## Proteins co-purifying with HA-tagged wild-type mouse iRhom2 from human HEK293 cells, compared with a GFP control

iRhom2 is a catalytically inactive rhomboid-like pseudoprotease that binds the sheddase ADAM17 and escorts it out of the endoplasmic reticulum, enabling release of TNFα and EGF receptor ligands. HEK293 cells stably expressing either mouse iRhom2 with a C-terminal 3xHA tag or GFP as a negative control were lysed, and HA-tagged proteins were immunoprecipitated with anti-HA beads. The co-purified proteins were digested on the beads and quantified by label-free mass spectrometry.

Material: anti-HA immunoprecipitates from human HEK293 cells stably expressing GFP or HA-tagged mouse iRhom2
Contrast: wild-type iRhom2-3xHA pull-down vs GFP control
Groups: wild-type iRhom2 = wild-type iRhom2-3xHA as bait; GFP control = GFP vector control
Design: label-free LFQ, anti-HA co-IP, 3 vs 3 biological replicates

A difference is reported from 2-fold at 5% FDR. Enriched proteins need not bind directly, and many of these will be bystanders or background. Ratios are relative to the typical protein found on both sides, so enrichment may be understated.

Of 1176 proteins tested, 279 were enriched.

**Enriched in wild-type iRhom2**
YWHAQ [P27348]: 38-fold; YWHAH [Q04917]: 27-fold; YWHAB [P31946]: 26-fold; ZNF629 [Q9UEG4]: 23-fold; CANX [P27824]: 22-fold; AFG3L2 [Q9Y4W6]: 21-fold; YWHAE [P62258]: 20-fold; MAP1B [P46821]: 19-fold; POLR2B [P30876]: 19-fold; HAX1 [O00165]: 18-fold; AKAP8L [Q9ULX6]: 16-fold; CALU [O43852]: 14-fold; PHB2 [Q99623]: 14-fold; DYNC1H1 [Q14204]: 13-fold; RCN2 [Q14257]: 12-fold; BAG2 [O95816]: 12-fold; IPO7 [O95373]: 11-fold; ATP1A1 [P05023]: 10-fold; EMD [P50402]: 10-fold; GCN1 [Q92616]: 9.8-fold; TFRC [P02786]: 8.9-fold; DDX20 [Q9UHI6]: 8.5-fold; RCN1 [Q15293]: 8.4-fold; ATP2A2 [P16615]: 8.2-fold; LBR [Q14739]: 8-fold; ZC3H4 [Q9UPT8]: 7.9-fold.
CAND1 [Q86VP6]: 7.5-fold; HSPA5 [P11021]: 7.5-fold; ZNF24 [P17028]: 7.3-fold; XPO1 [O14980]: 7.3-fold; YWHAZ [P63104]: 6.8-fold; DNAJB6 [O75190]: 6.6-fold; SDF4 [Q9BRK5]: 6.6-fold; PRKDC [P78527]: 6.4-fold; ZC3H11A [O75152]: 6.2-fold; TECR [Q9NZ01]: 6.1-fold; MPC1 [Q9Y5U8]: 6.1-fold; NPEPPS [P55786]: 5.9-fold; HSD17B13 [Q7Z5P4]: 5.5-fold; CEP170 [Q5SW79]: 5.3-fold; SLC25A22 [Q9H936]: 5-fold; CTPS1 [P17812]: 4.9-fold; GANAB [Q14697]: 4.7-fold; SP1 [P08047]: 4.7-fold; HSPA8 [P11142]: 4.6-fold; RAF1 [P04049]: 4.6-fold; RRBP1 [Q9P2E9]: 4.5-fold; RHOT2 [Q8IXI1]: 4.5-fold; HSPA1B/HSPA1A [P0DMV9]: 4.4-fold; PHB1 [P35232]: 4.4-fold; TRAFD1 [O14545]: 4.4-fold; PDLIM5 [Q96HC4]: 4.4-fold.
KPNB1 [Q14974]: 4.3-fold; ARHGEF2 [Q92974]: 4.2-fold; TIMM50 [Q3ZCQ8]: 4.2-fold; ILVBL [A1L0T0]: 4.1-fold; CIAO2B [Q9Y3D0]: 4.1-fold; VDAC2 [P45880]: 3.8-fold; SUV39H1 [O43463]: 3.7-fold; IMMT [Q16891]: 3.7-fold; NOM1 [Q5C9Z4]: 3.7-fold; SLC25A12 [O75746]: 3.7-fold; SPTLC1 [O15269]: 3.6-fold; HELLS [Q9NRZ9]: 3.6-fold; WIZ [O95785]: 3.5-fold; YWHAG [P61981]: 3.5-fold; ATP6V1H [Q9UI12]: 3.5-fold; TUBB6 [Q9BUF5]: 3.5-fold; CIAO1 [O76071]: 3.5-fold; RSPRY1 [Q96DX4]: 3.5-fold; CKAP4 [Q07065]: 3.4-fold; SFXN4 [Q6P4A7]: 3.4-fold; TES [Q9UGI8]: 3.4-fold; HSPB1 [P04792]: 3.3-fold; RFC3 [P40938]: 3.3-fold; MCM3 [P25205]: 3.3-fold; RPLP2 [P05387]: 3.2-fold; CHCHD3 [Q9NX63]: 3.2-fold.
SLC1A5 [Q15758]: 3.1-fold; MT-ATP8 [P03928]: 3.1-fold; PSMD4 [P55036]: 3.1-fold; RBM4 [Q9BWF3]: 3.1-fold; RNF224 [P0DH78]: 3-fold; TRIM28 [Q13263]: 3-fold; NUP93 [Q8N1F7]: 3-fold; PHGDH [O43175]: 2.9-fold; POLD3 [Q15054]: 2.8-fold; DNAJA1 [P31689]: 2.8-fold; DNAJC10 [Q8IXB1]: 2.8-fold; RBM10 [P98175]: 2.8-fold; MLLT11 [Q13015]: 2.8-fold; RRP12 [Q5JTH9]: 2.7-fold; SLC16A1 [P53985]: 2.7-fold; PELO [Q9BRX2]: 2.7-fold; CCT3 [P49368]: 2.6-fold; NAP1L4 [Q99733]: 2.6-fold; TRIP13 [Q15645]: 2.6-fold; RNF126 [Q9BV68]: 2.6-fold; TUBB2A [Q13885]: 2.6-fold; PDLIM7 [Q9NR12]: 2.6-fold; JPH1 [Q9HDC5]: 2.6-fold; RPL13A [P40429]: 2.6-fold; CCT5 [P48643]: 2.6-fold; PSMC5 [P62195]: 2.5-fold.
DNAJA2 [O60884]: 2.4-fold; UQCRQ [O14949]: 2.4-fold; SLC25A10 [Q9UBX3]: 2.4-fold; C1GALT1C1 [Q96EU7]: 2.4-fold; RPS27L [Q71UM5]: 2.4-fold; ATP7B [P35670]: 2.4-fold; LIMD1 [Q9UGP4]: 2.4-fold; RSPO4 [Q2I0M5]: 2.3-fold; RPLP0/RPLP0P6 [P05388]: 2.3-fold; SCYL1 [Q96KG9]: 2.3-fold; HSPH1 [Q92598]: 2.3-fold; RPS27 [P42677]: 2.2-fold; IRAK1 [P51617]: 2.2-fold; RPL8 [P62917]: 2.2-fold; ZCCHC8 [Q6NZY4]: 2.2-fold; VPS4A [Q9UN37]: 2.2-fold; PER1 [O15534]: 2.2-fold; RPL28 [P46779]: 2.2-fold; ZNF768 [Q9H5H4]: 2.2-fold; EPRS1 [P07814]: 2.1-fold; MYBBP1A [Q9BQG0]: 2.1-fold; HNRNPF [P52597]: 2.1-fold; TUBB2B [Q9BVA1]: 2.1-fold; CDK1 [P06493]: 2.1-fold; ATAD3A [Q9NVI7]: 2.1-fold; RSL24D1 [Q9UHA3]: 2.1-fold.
CAD [P27708]: 2.1-fold; RSU1 [Q15404]: 2.1-fold; SMN1 [Q16637]: 2-fold; SP3 [Q02447]: 2-fold; ESYT2 [A0FGR8]: 2-fold.

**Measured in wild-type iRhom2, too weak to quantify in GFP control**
HSPA6/HSPA7 [P17066]: 3/3 replicates; ADAM17 [P78536]: 3/3 replicates; UGGT1 [Q9NYU2]: 3/3 replicates; FRMD8 [Q9BZ67]: 3/3 replicates; SEC16A [O15027]: 3/3 replicates; MLF2 [Q15773]: 3/3 replicates; EXOC8 [Q8IYI6]: 3/3 replicates; CLPB [Q9H078]: 3/3 replicates; BAG3 [O95817]: 3/3 replicates; SLC4A7 [Q9Y6M7]: 3/3 replicates; SUN2 [Q9UH99]: 3/3 replicates; RMDN3 [Q96TC7]: 3/3 replicates; PPP6R3 [Q5H9R7]: 3/3 replicates; TMEM109 [Q9BVC6]: 3/3 replicates.
YIF1B [Q5BJH7]: 3/3 replicates; ZNF281 [Q9Y2X9]: 3/3 replicates; RNF5 [Q99942]: 3/3 replicates; ADAM15 [Q13444]: 3/3 replicates; PSMC2 [P35998]: 3/3 replicates; CLGN [O14967]: 3/3 replicates; ZBTB21 [Q9ULJ3]: 3/3 replicates; MDN1 [Q9NU22]: 3/3 replicates; DNAJC7 [Q99615]: 3/3 replicates; SALL2 [Q9Y467]: 3/3 replicates; GPRASP2 [Q96D09]: 3/3 replicates; ATOH8 [Q96SQ7]: 3/3 replicates; ATP2B4 [P23634]: 3/3 replicates; SEC61B [P60468]: 3/3 replicates.
RTN3 [O95197]: 3/3 replicates; VCP [P55072]: 3/3 replicates; STUB1 [Q9UNE7]: 3/3 replicates; TMCO1 [Q9UM00]: 3/3 replicates; NCLN [Q969V3]: 3/3 replicates; SMC4 [Q9NTJ3]: 3/3 replicates; FAF2 [Q96CS3]: 3/3 replicates; TELO2 [Q9Y4R8]: 3/3 replicates; BTAF1 [O14981]: 3/3 replicates; CDKAL1 [Q5VV42]: 3/3 replicates; PPP6R1 [Q9UPN7]: 3/3 replicates; ARL6IP6 [Q8N6S5]: 3/3 replicates; LTN1 [O94822]: 3/3 replicates; PTGDR [Q13258]: 3/3 replicates.
DNAJC11 [Q9NVH1]: 3/3 replicates; ZKSCAN8 [Q15776]: 3/3 replicates; TRAM1 [Q15629]: 3/3 replicates; MAGED1 [Q9Y5V3]: 3/3 replicates; AMFR [Q9UKV5]: 3/3 replicates; RABL3 [Q5HYI8]: 3/3 replicates; CDC42EP1 [Q00587]: 3/3 replicates; MAP7D1 [Q3KQU3]: 3/3 replicates; PJA2 [O43164]: 3/3 replicates; NSF [P46459]: 3/3 replicates; SLC30A9 [Q6PML9]: 3/3 replicates; RPN2 [P04844]: 3/3 replicates; SCAMP3 [O14828]: 3/3 replicates; PSMD3 [O43242]: 3/3 replicates.
PRKAR1A [P10644]: 3/3 replicates; PSMC4 [P43686]: 3/3 replicates; PTDSS2 [Q9BVG9]: 3/3 replicates; CLN6 [Q9NWW5]: 3/3 replicates; PSMC6 [P62333]: 3/3 replicates; UBAC2 [Q8NBM4]: 3/3 replicates; BAG5 [Q9UL15]: 3/3 replicates; PSMC1 [P62191]: 3/3 replicates; PSMA5 [P28066]: 3/3 replicates; LGR4 [Q9BXB1]: 3/3 replicates; RICTOR [Q6R327]: 3/3 replicates; FAR1 [Q8WVX9]: 3/3 replicates; HSPB8 [Q9UJY1]: 3/3 replicates; DDOST [P39656]: 3/3 replicates.
ATG9A [Q7Z3C6]: 3/3 replicates; DNAJB1 [P25685]: 3/3 replicates; YME1L1 [Q96TA2]: 3/3 replicates; MLF1 [P58340]: 3/3 replicates; SELENOF [O60613]: 3/3 replicates; GOSR1 [O95249]: 3/3 replicates; PPM1G [O15355]: 3/3 replicates; PSMC3 [P17980]: 3/3 replicates; KARS1 [Q15046]: 3/3 replicates; PTPN1 [P18031]: 3/3 replicates; PCID2 [Q5JVF3]: 3/3 replicates; RIOK3 [O14730]: 3/3 replicates; NCAPD3 [P42695]: 3/3 replicates; IPO8 [O15397]: 3/3 replicates.
DCAF7 [P61962]: 3/3 replicates; STX7 [O15400]: 3/3 replicates; DNAJC16 [Q9Y2G8]: 3/3 replicates; FZD8 [Q9H461]: 3/3 replicates; IPO5 [O00410]: 3/3 replicates; STX6 [O43752]: 3/3 replicates; ZGPAT [Q8N5A5]: 3/3 replicates; ACSL3 [O95573]: 3/3 replicates; EIF2B5 [Q13144]: 3/3 replicates; PRR11 [Q96HE9]: 3/3 replicates; OOSP2 [Q86WS3]: 3/3 replicates; IQSEC1 [Q6DN90]: 3/3 replicates; PPP1R15B [Q5SWA1]: 3/3 replicates; RFX5 [P48382]: 3/3 replicates.
FANCI [Q9NVI1]: 3/3 replicates; EXOC5 [O00471]: 3/3 replicates; TMEM201 [Q5SNT2]: 3/3 replicates; MLST8 [Q9BVC4]: 3/3 replicates; AIMP1 [Q12904]: 3/3 replicates; PDS5A [Q29RF7]: 3/3 replicates; KIDINS220 [Q9ULH0]: 3/3 replicates; TRIM32 [Q13049]: 3/3 replicates; PSMA1 [P25786]: 3/3 replicates; TUBB3 [Q13509]: 3/3 replicates; CST1 [P01037]: 3/3 replicates; POLD1 [P28340]: 3/3 replicates; ASPH [Q12797]: 3/3 replicates; SLC25A21 [Q9BQT8]: 3/3 replicates.
ATP2B1 [P20020]: 3/3 replicates; NEDD4L [Q96PU5]: 3/3 replicates; HSPA4L [O95757]: 3/3 replicates; DICER1 [Q9UPY3]: 3/3 replicates; SAV1 [Q9H4B6]: 3/3 replicates; DNAJB12 [Q9NXW2]: 3/3 replicates; GTF3C5 [Q9Y5Q8]: 3/3 replicates; SPCS2 [Q15005]: 3/3 replicates; TOR1AIP1 [Q5JTV8]: 3/3 replicates; SLC35E1 [Q96K37]: 3/3 replicates; TSPYL1 [Q9H0U9]: 3/3 replicates; LEMD3 [Q9Y2U8]: 3/3 replicates; VDAC3 [Q9Y277]: 3/3 replicates; GBF1 [Q92538]: 3/3 replicates.
EXOC7 [Q9UPT5]: 3/3 replicates; SLC27A4 [Q6P1M0]: 3/3 replicates; GTF3C1 [Q12789]: 3/3 replicates; SLC7A5 [Q01650]: 3/3 replicates; KTN1 [Q86UP2]: 3/3 replicates; TATDN2 [Q93075]: 3/3 replicates; COPG1 [Q9Y678]: 3/3 replicates; AKAP11 [Q9UKA4]: 3/3 replicates; MACO1 [Q8N5G2]: 3/3 replicates; EXOC6 [Q8TAG9]: 3/3 replicates; NDUFAF4 [Q9P032]: 3/3 replicates; LSG1 [Q9H089]: 3/3 replicates; HOOK2 [Q96ED9]: 3/3 replicates; SEC22B [O75396]: 3/3 replicates.
RNF138 [Q8WVD3]: 3/3 replicates; GEMIN2 [O14893]: 3/3 replicates; COPE [O14579]: 3/3 replicates; RHBDF2 [Q6PJF5]: 3/3 replicates.

Established iRhom2 partners are enriched with the bait, including ADAM17, the stability factor FRMD8 and several 14-3-3 proteins. ER folding and quality-control factors (calnexin, BiP, UGGT1, calumenin, reticulocalbins) and the ER exit site scaffold SEC16A are also enriched, as expected for a membrane protein that is made in the ER and leaves it. Some enriched nuclear and mitochondrial proteins, such as RNA polymerase II subunit RPB2, AFG3L2 and prohibitin-2, may be nonspecific binders from an overexpression pull-down.